== RCAN1 (Calcipressin-1), Sus scrofa ==

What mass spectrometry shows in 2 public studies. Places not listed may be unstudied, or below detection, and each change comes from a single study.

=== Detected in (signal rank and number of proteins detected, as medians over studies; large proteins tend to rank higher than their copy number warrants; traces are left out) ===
- cerebral cortex: #2300 of 4600 (1 study)
- caudate nucleus: #2600 of 5100 (1 study)
- pancreas: #4800 of 6900 (1 study)